# Homo sapiens FSD1-like protein (FSD1L)

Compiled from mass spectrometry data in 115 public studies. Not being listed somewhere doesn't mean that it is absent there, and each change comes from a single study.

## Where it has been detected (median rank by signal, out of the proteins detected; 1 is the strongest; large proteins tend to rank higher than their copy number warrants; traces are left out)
- iPSC-derived dopaminergic neurons: no. 1400 of 8800 (1 study)
- iPSC-derived neuronal cells: no. 1400 of 7600 (1 study)
- prefrontal cortex: no. 1500 of 8500 (1 study)
- hippocampal graft (Homo sapiens with Mus musculus): no. 1500 of 7600 (1 study)
- iPSC-derived neural cells: no. 1900 of 8300 (1 study)
- perirhinal cortex: no. 1500 of 4900 (1 study)
- CA1 region of hippocampus: no. 1600 of 5300 (1 study)
- double-positive cells: no. 1700 of 5800 (1 study)
- middle temporal gyrus: no. 1300 of 3200 (1 study)
- entorhinal cortex: no. 1600 of 4800 (1 study)
- hippocampus: no. 1500 of 4100 (4 studies, 1200 to 1800)
- white matter: no. 1600 of 4700 (2 studies, 1500 to 1700)
- temporal cortex: no. 1600 of 4800 (2 studies, 1300 to 2000)
- pluripotent stem cell-derived neurons: no. 1500 of 4100 (1 study)
- sensorimotor cortex: no. 1400 of 3200 (1 study)
- cortical organoids: no. 1700 of 4900 (4 studies, 810 to 1800)
- cerebral cortex: no. 1800 of 5500 (5 studies, 1200 to 2700)
- midbrain organoids: no. 1600 of 4400 (2 studies, 1100 to 2100)
- iPSC-derived midbrain dopaminergic neurons: no. 2100 of 6800 (2 studies, 2000 to 2100)
- motor cortex: no. 1400 of 3000 (1 study)
- brain organoids (Homo sapiens with Oropouche virus): no. 1900 of 5200 (1 study)
- neural progenitor cells: no. 1900 of 5700 (1 study)
- induced neurons: no. 2300 of 7600 (3 studies, 1700 to 4400)
- telencephalic organoids: no. 2000 of 5900 (1 study)
- brainstem: no. 1600 of 4000 (1 study)
- neurons: no. 2000 of 5800 (1 study)
- iPSC-derived neurons: no. 2300 of 6800 (4 studies, 1900 to 2700)
- substantia nigra: no. 2000 of 5000 (2 studies, 1200 to 2700)
- olfactory bulb: no. 1600 of 3000 (2 studies)
- temporal lobe: no. 1800 of 3800 (1 study)
- sperm: no. 2100 of 4500 (4 studies, 1100 to 2700)
- frontal cortex: no. 2000 of 3900 (4 studies, 1500 to 2800)
- dorsolateral prefrontal cortex: no. 1700 of 2800 (1 study)
- brain: no. 2200 of 4700 (3 studies, 1300 to 2500)
- mammary xenograft tumor (Homo sapiens with Mus musculus): no. 2900 of 8100 (1 study)
- cerebral organoids: no. 2600 of 6100 (7 studies, 1300 to 4000)
- KCNR cells: no. 3100 of 8700 (1 study)
- occipital cortex: no. 2100 of 3800 (1 study)
- iPSC-derived cortical neurons: no. 2600 of 5500 (2 studies, 930 to 4300)
- frontal lobe: no. 2000 of 3000 (1 study)
- cerebellum: no. 2300 of 3800 (3 studies, 1800 to 2600)
- COR-L24 cells: no. 3500 of 8500 (1 study)
- Merkel cell carcinoma xenograft tumor (Homo sapiens with Mus musculus): no. 3900 of 11000 (1 study)
- high-grade glioma: no. 2600 of 4600 (1 study)
- medulloblastoma tumor: no. 3500 of 8300 (1 study)
- mature monocyte-derived dendritic cells: no. 2500 of 3800 (1 study)
- nasal epithelium ALI culture: no. 2600 of 4300 (1 study)
- medulloblastoma: no. 3600 of 7700 (2 studies, 3400 to 3700)
- nasal epithelium ALI culture (Homo sapiens with Severe acute respiratory syndrome coronavirus 2): no. 2700 of 4300 (1 study)
- differentiated neural progenitor cells: no. 3300 of 5900 (1 study)
- SH-SY5Y cells: no. 3800 of 8100 (4 studies, 3100 to 5300)
- RKO cells: no. 3700 of 7300 (1 study)
- mature monocyte-derived dendritic cells (Homo sapiens with human herpesvirus 2): no. 2700 of 3800 (1 study)
- MAST109 cells: no. 4100 of 8700 (1 study)
- pancreatic neuroendocrine neoplasm: no. 3800 of 7000 (1 study)
- JeKo-1 cells: no. 3800 of 5500 (1 study)
- Jurkat cells: no. 4600 of 8100 (2 studies, 3700 to 5400)
- NB1 cells: no. 4700 of 8300 (2 studies, 3400 to 6100)
- Mast97 cells: no. 4800 of 8700 (1 study)
- NCI-H660 cells: no. 5200 of 9500 (1 study)
- RC-K8 cells: no. 4700 of 7800 (1 study)
- D283 Med cells: no. 5400 of 9600 (1 study)
- NCI-H929 cells: no. 5400 of 8500 (1 study)
- lymphoma cell lines: no. 5900 of 9100 (1 study)
- MM.1S cells: no. 5700 of 8300 (1 study)

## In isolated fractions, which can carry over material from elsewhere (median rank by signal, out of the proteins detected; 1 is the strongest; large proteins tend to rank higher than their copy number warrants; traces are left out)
- brain, sarkosyl-insoluble fraction: no. 700 of 2500 (1 study)
- spinal cord, synaptoneurosomes: no. 1200 of 5500 (1 study)
- iPSC-derived motor neurons, synaptosomes: no. 970 of 3300 (1 study)
- angular gyrus, sarkosyl-insoluble fraction: no. 1600 of 7500 (1 study)
- cerebral cortex, synaptoneurosomes: no. 1500 of 5400 (1 study)

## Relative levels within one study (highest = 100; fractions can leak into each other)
- haematopoietic and lymphoid cancer cell lines 100, prostate cancer cell lines 59, large intestine cancer cell lines 53, stomach cancer cell lines 41, down to soft tissue cancer cell lines 14
- Kasumi-2 cells 100, COG-LL-355h cells 93, MHH-CALL-3 cells 84, LC4-1 cells 80, down to COG-LL-332h cells 18
- COR-L24 cells 100, TT cells 16

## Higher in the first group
- 22Rv1 prostate cancer cells vs benign RWPE-1 cells, both in MEM [human 22Rv1 prostate cancer cells vs human RWPE-1 benign prostate epithelial cells]: quantified only in 22Rv1 (n=3)
- day 25 vs day 0 of differentiation [human cerebral organoids derived from stem cells]: 1.4x (n=4)
- day 43 vs day 0 of differentiation [human cerebral organoids derived from stem cells]: 2x (n=4)
- day 70 vs day 0 of differentiation [human cerebral organoids derived from stem cells]: 2.4x (n=4)
- day 120 vs day 0 of differentiation [human cerebral organoids derived from stem cells]: 2.5x (n=4)
- cortical organoids (IDMA medium) vs undifferentiated iPSCs [10-week cortical organoids differentiated from human induced pluripotent stem cells vs human induced pluripotent stem cells (UCLiOO017-A-1 line)]: quantified only in IDMA organoid (n=3)
- cortical organoids (BrainPhys medium) vs undifferentiated iPSCs [10-week cortical organoids differentiated from human induced pluripotent stem cells vs human induced pluripotent stem cells (UCLiOO017-A-1 line)]: quantified only in BrainPhys organoid (n=3)
- 14 days of differentiation (PBS) vs undifferentiated [human neural stem cells differentiated in culture for 14 days vs human neural stem cells in culture]: 3.8x (n=3)
- embryoid body differentiation vs undifferentiated stem cells [embryoid bodies differentiated from human H9 embryonic stem cells vs human H9 embryonic stem cells]: 1.8x (n=3)
- CB093 (24 h) vs DMSO [human HCT-116 colon cancer cells]: 1.7x (n=4)
- venetoclax-azacitidine resistant subline vs parental [human HL-60 acute myeloid leukemia cells]: 1.8x (n=4)
- Ngn2-induced neurons (18 days) vs hiPSCs [human hiPSC-derived Ngn2-induced neurons vs human hiPSCs]: 28x (n=2)
- day 4 vs day 0 of neuronal differentiation [H9 human embryonic stem cells differentiating into induced neurons by NGN2 induction]: 3x (n=2)
- day 6 vs day 0 of neuronal differentiation [H9 human embryonic stem cells differentiating into induced neurons by NGN2 induction]: 11x (n=2)
- day 8 vs day 0 of neuronal differentiation [H9 human embryonic stem cells differentiating into induced neurons by NGN2 induction]: 23x (n=2)
- day 10 vs day 0 of neuronal differentiation [H9 human embryonic stem cells differentiating into induced neurons by NGN2 induction]: 36x (n=2)
- day 12 vs day 0 of neuronal differentiation [H9 human embryonic stem cells differentiating into induced neurons by NGN2 induction]: 41x (n=2)
- 9 days of differentiation vs undifferentiated iPSCs [human iPSC-derived NGN2-induced glial-free excitatory neurons (igNeurons) differentiated from iPSCs]: quantified only in Day 9 (n=3)
- day 40 neurons vs undifferentiated iPSCs [human iPSC-derived NGN2-induced glial-free excitatory neurons (igNeurons) differentiated from iPSCs]: quantified only in Day 40 (n=3)
- day 7 of neuronal induction vs undifferentiated iPSCs [human iPSC-derived cells carrying doxycycline-inducible NGN2, cultured feeder-free]: quantified only in Day 7 neurons (n=3)
- day 14 of neuronal induction vs undifferentiated iPSCs [human iPSC-derived cells carrying doxycycline-inducible NGN2, cultured feeder-free]: quantified only in Day 14 neurons (n=3)
- day 60 vs day 5 of maturation, wild type [human iPSC-derived cardiomyocytes]: 30x (n=3)
- day 60 vs day 5 of maturation, cTnC D65A mutant [human iPSC-derived cardiomyocytes]: quantified only in D65A day 60 flat (n=3)
- day 3 of neuronal differentiation vs undifferentiated iPSCs [human KOLF2.1J iPSCs differentiated into neurons in culture]: 3.4x (n=5)
- day 7 of neuronal differentiation vs undifferentiated iPSCs [human KOLF2.1J iPSCs differentiated into neurons in culture]: 36x (n=5)
- day 10 of neuronal differentiation vs undifferentiated iPSCs [human KOLF2.1J iPSCs differentiated into neurons in culture]: 56x (n=5)
- day 14 of neuronal differentiation vs undifferentiated iPSCs [human KOLF2.1J iPSCs differentiated into neurons in culture]: 63x (n=5); this study has 2 more such comparisons
- day 15 of differentiation vs day 0, wild type [human LUHMES cells differentiated towards neurons in culture]: quantified only in WT day 15 (n=3)
- large cell neuroendocrine carcinoma vs adenocarcinoma [early-stage non-small cell lung cancer tumours]: 2.2x (n=10)
- ZNF217 knockout vs wild type [human RC-K8 lymphoma cell clones]: 1.5x (n=4)
- retinoic acid (7 days) vs vehicle [human SH-SY5Y neuroblastoma cells]: quantified only in RA 7 d (n=3)
- differentiated vs undifferentiated, wild type [human SH-SY5Y neuroblastoma cells]: quantified only in Diff WT (n=3)
- retinoic acid in 3% FBS for 6 days vs undifferentiated [human SH-SY5Y neuroblastoma cells]: 2x (n=3)
- retinoic acid then retinoic acid plus TPA in 3% FBS for 6 days vs undifferentiated [human SH-SY5Y neuroblastoma cells]: 1.9x (n=3)
- VZV infection (30 h) vs uninfected [human SK-N-BE2 neuroblastoma cells]: quantified only in VZV 30 h (n=4)
- day 90 vs day 60 [intact dorsal forebrain-enriched telencephalic organoids grown from human H9 embryonic stem cells]: 1.3x (n=3)
- DON vs untreated [human U1 promonocytic cells latently infected with HIV-1]: 1.6x (n=3)
- DON plus prostratin vs untreated [human U1 promonocytic cells latently infected with HIV-1]: 1.6x (n=3)
- DON vs untreated [human U937 promonocytic cells]: 1.9x (n=3)
- DON plus prostratin vs untreated [human U937 promonocytic cells]: 1.9x (n=3)
- TA shRNA knockdown vs no knockdown, both with doxycycline for 9 days [human WaGa Merkel cell carcinoma cells]: 9.8x (n=3)
- TA shRNA knockdown vs wild type (10 days) [human WaGa Merkel cell carcinoma cells]: 4.5x (n=3)

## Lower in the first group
- c9+FTLD-TDP vs healthy control [brain tissue from human donors]: 2.4x (n=10)
- STIL vs FOXJ1-negative epithelium [laser-microdissected epithelial cells from human fallopian tube lesions and high-grade serous carcinoma]: 2.2x (n=8)
- cerebral amyloid angiopathy vs non-demented controls (Braak 0-3) [frontal cortex tissue homogenates from human donors]: 1.8x (n=5)
- iPSC 201B7 vs parental dermal fibroblasts [human induced pluripotent stem cells 201B7 vs human dermal fibroblasts HDF1388 in culture]: quantified only in Fibroblasts (n=3)
- IFN-γ (48 h) vs no IFN-γ, both with PTP4A1 siRNA [human NCI-H1944 lung adenocarcinoma cells]: 1.5x (n=3)
- hypoxia vs normoxia, both at pH 6.4 [human SW1222 colorectal cancer cells]: 2.3x (n=3)
- acidic pH 6.4 vs pH 7.4, both in hypoxia [human SW1222 colorectal cancer cells]: 1.6x (n=3)
- etoposide-resistant WERI-ETOR vs parental WERI-RB1 [human WERI-RB1 retinoblastoma cells]: 1.6x (n=5)

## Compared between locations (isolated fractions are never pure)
- FOXJ1-positive vs FOXJ1-negative epithelium [laser-microdissected epithelial cells from human fallopian tube lesions and high-grade serous carcinoma]: 3.5x higher (n=25)
- hSYN1::dTomato+ neurons vs SOX2::EGFP+ progenitors at day 120 [Homo sapiens]: 1.5x higher (n=3)

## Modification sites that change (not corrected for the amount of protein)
- S352 phosphorylation (Q9BXM9): 30 min anti-IgM stimulation vs unstimulated, both with DMSO solvent [human BL-2 Burkitt lymphoma cells]: 1.8x higher (n=2)